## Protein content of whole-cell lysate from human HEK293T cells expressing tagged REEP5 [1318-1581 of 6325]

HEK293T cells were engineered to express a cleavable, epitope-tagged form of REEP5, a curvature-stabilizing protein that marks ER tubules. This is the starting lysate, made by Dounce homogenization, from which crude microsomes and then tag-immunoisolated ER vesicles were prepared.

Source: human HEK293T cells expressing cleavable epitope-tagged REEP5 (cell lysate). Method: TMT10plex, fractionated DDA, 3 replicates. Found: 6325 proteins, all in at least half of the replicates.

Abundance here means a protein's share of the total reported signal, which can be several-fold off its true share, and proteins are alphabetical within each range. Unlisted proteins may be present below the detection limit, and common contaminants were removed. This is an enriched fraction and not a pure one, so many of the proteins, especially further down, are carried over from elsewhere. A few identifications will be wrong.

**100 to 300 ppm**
symbol	protein name
AARS2	Alanine--tRNA ligase, mitochondrial
ABCC4	ATP-binding cassette sub-family C member 4
ACTL6A	Actin-like protein 6A
AIMP2	Aminoacyl tRNA synthase complex-interacting multifunctional protein 2
AKAP1	A-kinase anchor protein 1, mitochondrial
ANAPC7	Anaphase-promoting complex subunit 7
ANXA4	Annexin A4
AP3M1	AP-3 complex subunit mu-1
APEH	Acylamino-acid-releasing enzyme
AQR	RNA helicase aquarius
ARID1A	AT-rich interactive domain-containing protein 1A
ATP2B1	Plasma membrane calcium-transporting ATPase 1
ATP5PB	ATP synthase peripheral stalk subunit b, mitochondrial
ATP6V1E1	V-type proton ATPase subunit E 1
ATPAF2	ATP synthase mitochondrial F1 complex assembly factor 2
BAX	Apoptosis regulator BAX
BICD2	Protein bicaudal D homolog 2
BLVRA	Biliverdin reductase A
BRAP	BRCA1-associated protein
BRD3	Bromodomain-containing protein 3
BUB1B	Mitotic checkpoint serine/threonine-protein kinase BUB1 beta
BYSL	Bystin
C1QBP	Complement component 1 Q subcomponent-binding protein, mitochondrial
CAB39	Calcium-binding protein 39
CCAR1	Cell division cycle and apoptosis regulator protein 1
CDC42BPA	Serine/threonine-protein kinase MRCK alpha
CDK16	Cyclin-dependent kinase 16
CEP290	Centrosomal protein of 290 kDa
CHD3	Chromodomain-helicase-DNA-binding protein 3
CHD8	Chromodomain-helicase-DNA-binding protein 8
CHID1	Chitinase domain-containing protein 1
CLPX	ATP-dependent clpX-like chaperone, mitochondrial
CMAS	N-acylneuraminate cytidylyltransferase
CMTR1	Cap-specific mRNA (nucleoside-2'-O-)-methyltransferase 1
CNN2	Calponin-2
COG3	Conserved oligomeric Golgi complex subunit 3
COX4I1	Cytochrome c oxidase subunit 4 isoform 1, mitochondrial
COX5A	Cytochrome c oxidase subunit 5A, mitochondrial
CPSF3	Cleavage and polyadenylation specificity factor subunit 3
CPSF6	Cleavage and polyadenylation specificity factor subunit 6
CRTAP	Cartilage-associated protein
CTBP1	C-terminal-binding protein 1
CTR9	RNA polymerase-associated protein CTR9 homolog
CUL5	Cullin-5
CWC22	Pre-mRNA-splicing factor CWC22 homolog
DCAF1	DDB1- and CUL4-associated factor 1
DCAF12	DDB1- and CUL4-associated factor 12
DENR	Density-regulated protein
DHX16	Pre-mRNA-splicing factor ATP-dependent RNA helicase DHX16
DHX36	ATP-dependent DNA/RNA helicase DHX36
DHX37	Probable ATP-dependent RNA helicase DHX37
DHX57	Putative ATP-dependent RNA helicase DHX57
DNAJB12	DnaJ homolog subfamily B member 12
DNAJC13	DnaJ homolog subfamily C member 13
DNAJC9	DnaJ homolog subfamily C member 9
DRG2	Developmentally-regulated GTP-binding protein 2
DYNC1I2	Cytoplasmic dynein 1 intermediate chain 2
EBNA1BP2	Probable rRNA-processing protein EBP2
EIF2A	Eukaryotic translation initiation factor 2A
EIF2B1	Translation initiation factor eIF2B subunit alpha
EIF3J	Eukaryotic translation initiation factor 3 subunit J
ELMOD2	ELMO domain-containing protein 2
ELOB	Elongin-B
ELOC	Elongin-C
ENO2	Gamma-enolase
ERC1	ELKS/Rab6-interacting/CAST family member 1
ERMP1	Endoplasmic reticulum metallopeptidase 1
ESF1	ESF1 homolog
ESYT2	Extended synaptotagmin-2
EXOSC9	Exosome complex component RRP45
FAF1	FAS-associated factor 1
FAF2	FAS-associated factor 2
FAM120A	Constitutive coactivator of PPAR-gamma-like protein 1
FAM50A	Protein FAM50A
FAR1	Fatty acyl-CoA reductase 1
FGFR2	Fibroblast growth factor receptor 2
FGFR3	Fibroblast growth factor receptor 3
FGFR4	Fibroblast growth factor receptor 4
FHL1	Four and a half LIM domains protein 1
FKBP1A	Peptidyl-prolyl cis-trans isomerase FKBP1A
FTO	Alpha-ketoglutarate-dependent dioxygenase FTO
GATAD2A	Transcriptional repressor p66-alpha
GET3	ATPase GET3
GFM1	Elongation factor G, mitochondrial
GFPT2	Glutamine--fructose-6-phosphate aminotransferase [isomerizing] 2
GGCT	Gamma-glutamylcyclotransferase
GNL2	Nucleolar GTP-binding protein 2
GNL3L	Guanine nucleotide-binding protein-like 3-like protein
GSK3A	Glycogen synthase kinase-3 alpha
GTF3C4	General transcription factor 3C polypeptide 4
HCCS	Holocytochrome c-type synthase
HEBP2	Heme-binding protein 2
HMOX2	Heme oxygenase 2
HNRNPF	Heterogeneous nuclear ribonucleoprotein F
HNRNPH2	Heterogeneous nuclear ribonucleoprotein H2
HSD17B10	3-hydroxyacyl-CoA dehydrogenase type-2
HSPH1	Heat shock protein 105 kDa
IDH2	Isocitrate dehydrogenase [NADP], mitochondrial
INA	Alpha-internexin
ITSN1	Intersectin-1
KPNA1	Importin subunit alpha-5
KPNA6	Importin subunit alpha-7
LARP7	La-related protein 7
LAS1L	Ribosomal biogenesis protein LAS1L
LSM6	U6 snRNA-associated Sm-like protein LSm6
LUC7L	Putative RNA-binding protein Luc7-like 1
LYPLA1	Acyl-protein thioesterase 1
MAD2L1	Mitotic spindle assembly checkpoint protein MAD2A
MAPK9	Mitogen-activated protein kinase 9
MAT2B	Methionine adenosyltransferase 2 subunit beta
MED17	Mediator of RNA polymerase II transcription subunit 17
METAP1	Methionine aminopeptidase 1
MIA2	Melanoma inhibitory activity protein 2
MON2	Protein MON2 homolog
MRE11	Double-strand break repair protein MRE11
MRPL45	Large ribosomal subunit protein mL45
MRPL46	Large ribosomal subunit protein mL46
MRPL9	Large ribosomal subunit protein bL9m
MRPS35	Small ribosomal subunit protein mS35
MRPS9	Small ribosomal subunit protein uS9m
MYL6B	Myosin light chain 6B
MYO1D	Unconventional myosin-Id
NANS	N-acetylneuraminate-9-phosphate synthase
NAP1L4	Nucleosome assembly protein 1-like 4
NAPA	Alpha-soluble NSF attachment protein
NARS1	Asparagine--tRNA ligase, cytoplasmic
NDUFA13	NADH dehydrogenase [ubiquinone] 1 alpha subcomplex subunit 13
NDUFA5	NADH dehydrogenase [ubiquinone] 1 alpha subcomplex subunit 5
NEMF	Ribosome quality control complex subunit NEMF
NHLRC2	NHL repeat-containing protein 2
NIPBL	Nipped-B-like protein
NOC4L	Nucleolar complex protein 4 homolog
NOL10	Nucleolar protein 10
NSDHL	Sterol-4-alpha-carboxylate 3-dehydrogenase, decarboxylating
NUDT5	ADP-sugar pyrophosphatase
NUP107	Nuclear pore complex protein Nup107
NUP88	Nuclear pore complex protein Nup88
NUP98	Nuclear pore complex protein Nup98-Nup96
NUTF2	Nuclear transport factor 2
OGA	Protein O-GlcNAcase
OPA1	Dynamin-like GTPase OPA1, mitochondrial
P4HA2	Prolyl 4-hydroxylase subunit alpha-2
PABPN1	Polyadenylate-binding protein 2
PAIP1	Polyadenylate-binding protein-interacting protein 1
PCYOX1	Prenylcysteine oxidase 1
PDE12	2',5'-phosphodiesterase 12
PGM3	Phosphoacetylglucosamine mutase
PGRMC1	Membrane-associated progesterone receptor component 1
PHF6	PHD finger protein 6
PITPNA	Phosphatidylinositol transfer protein alpha isoform
PLK1	Serine/threonine-protein kinase PLK1
PLOD1	Procollagen-lysine,2-oxoglutarate 5-dioxygenase 1
PLRG1	Pleiotropic regulator 1
POGLUT2	Protein O-glucosyltransferase 2
POLR1E	DNA-directed RNA polymerase I subunit RPA49
POLR3C	DNA-directed RNA polymerase III subunit RPC3
PPA2	Inorganic pyrophosphatase 2, mitochondrial
PPAT	Amidophosphoribosyltransferase
PPP1CB	Serine/threonine-protein phosphatase PP1-beta catalytic subunit
PPP1CC	Serine/threonine-protein phosphatase PP1-gamma catalytic subunit
PPP2CA	Serine/threonine-protein phosphatase 2A catalytic subunit alpha isoform
PPP2CB	Serine/threonine-protein phosphatase 2A catalytic subunit beta isoform
PREP	Prolyl endopeptidase
PRKACA	cAMP-dependent protein kinase catalytic subunit alpha
PRKAR1A	cAMP-dependent protein kinase type I-alpha regulatory subunit
PRPF38B	Pre-mRNA-splicing factor 38B
PRPSAP2	Phosphoribosyl pyrophosphate synthase-associated protein 2
PRRC2B	Protein PRRC2B
PRTFDC1	Phosphoribosyltransferase domain-containing protein 1
PSMB1	Proteasome subunit beta type-1
PSMD10	26S proteasome non-ATPase regulatory subunit 10
PSME3IP1	PSME3-interacting protein
PTCD3	Small ribosomal subunit protein mS39
PTGES2	Prostaglandin E synthase 2
PTPRS	Receptor-type tyrosine-protein phosphatase S
PWP1	Periodic tryptophan protein 1 homolog
PWP2	Periodic tryptophan protein 2 homolog
PYCR2	Pyrroline-5-carboxylate reductase 2
QNG1	Queuosine 5'-phosphate N-glycosylase/hydrolase
RAB3GAP2	Rab3 GTPase-activating protein non-catalytic subunit
RACGAP1	Rac GTPase-activating protein 1
RALA	Ras-related protein Ral-A
RANBP3	Ran-binding protein 3
RAP1A	Ras-related protein Rap-1A
RAP1GDS1	Rap1 GTPase-GDP dissociation stimulator 1
RBM10	RNA-binding protein 10
RBM17	Splicing factor 45
RBM19	Probable RNA-binding protein 19
RBM27	RNA-binding protein 27
RDH14	Retinol dehydrogenase 14
RECQL	ATP-dependent DNA helicase Q1
RFC1	Replication factor C subunit 1
RFC3	Replication factor C subunit 3
RIOK1	Serine/threonine-protein kinase RIO1
RPL10	Large ribosomal subunit protein uL16
RPL36	Large ribosomal subunit protein eL36
RPL9	Large ribosomal subunit protein uL6
RPLP2	Large ribosomal subunit protein P2
RPS23	Small ribosomal subunit protein uS12
RPS24	Small ribosomal subunit protein eS24
RPS6KA1	Ribosomal protein S6 kinase alpha-1
RTN4	Reticulon-4
SCAF8	SR-related and CTD-associated factor 8
SDAD1	Protein SDA1 homolog
SEC22B	Vesicle-trafficking protein SEC22b
SF3B4	Splicing factor 3B subunit 4
SLC16A1	Monocarboxylate transporter 1
SLC25A11	Mitochondrial 2-oxoglutarate/malate carrier protein
SLC27A4	Long-chain fatty acid transport protein 4
SLC4A1AP	Kanadaptin
SNRPD1	Small nuclear ribonucleoprotein Sm D1
SNW1	SNW domain-containing protein 1
SNX12	Sorting nexin-12
SNX27	Sorting nexin-27
SNX3	Sorting nexin-3
SRBD1	S1 RNA-binding domain-containing protein 1
SRPK1	SRSF protein kinase 1
SRSF10	Serine/arginine-rich splicing factor 10
STAT1	Signal transducer and activator of transcription 1-alpha/beta
STAU2	Double-stranded RNA-binding protein Staufen homolog 2
STK4	Serine/threonine-protein kinase 4
STRN	Striatin
STXBP3	Syntaxin-binding protein 3
SUGP2	SURP and G-patch domain-containing protein 2
TBCA	Tubulin-specific chaperone A
TBL2	Transducin beta-like protein 2
TBRG4	FAST kinase domain-containing protein 4
TCERG1	Transcription elongation regulator 1
TELO2	Telomere length regulation protein TEL2 homolog
TIPRL	TIP41-like protein
TLE1	Transducin-like enhancer protein 1
TLK1	Serine/threonine-protein kinase tousled-like 1
TMED9	Transmembrane emp24 domain-containing protein 9
TOMM34	Mitochondrial import receptor subunit TOM34
TRA2A	Transformer-2 protein homolog alpha
TRAPPC8	Trafficking protein particle complex subunit 8
TRIM33	E3 ubiquitin-protein ligase TRIM33
TRIP13	Pachytene checkpoint protein 2 homolog
TRMT10C	tRNA methyltransferase 10 homolog C
TSR1	Pre-rRNA-processing protein TSR1 homolog
TTLL12	Tubulin--tyrosine ligase-like protein 12
TUBGCP2	Gamma-tubulin complex component 2
TXNDC11	Thioredoxin domain-containing protein 11
TYMS	Thymidylate synthase
U2AF2	Splicing factor U2AF 65 kDa subunit
UAP1	UDP-N-acetylhexosamine pyrophosphorylase
UBAP2L	Ubiquitin-associated protein 2-like
UBE2T	Ubiquitin-conjugating enzyme E2 T
UCHL3	Ubiquitin carboxyl-terminal hydrolase isozyme L3
UIMC1	BRCA1-A complex subunit RAP80
UTP14A	U3 small nucleolar RNA-associated protein 14 homolog A
UTP4	U3 small nucleolar RNA-associated protein 4 homolog
UTP6	U3 small nucleolar RNA-associated protein 6 homolog
VPS25	Vacuolar protein-sorting-associated protein 25
VPS26A	Vacuolar protein sorting-associated protein 26A
WAPL	Wings apart-like protein homolog
WDR77	Methylosome protein WDR77
YBX3	Y-box-binding protein 3
YEATS4	YEATS domain-containing protein 4
ZC3H11A	Zinc finger CCCH domain-containing protein 11A
ZC3H13	Zinc finger CCCH domain-containing protein 13
ZC3H18	Zinc finger CCCH domain-containing protein 18
ZNHIT6	Box C/D snoRNA protein 1
ZPR1	Zinc finger protein ZPR1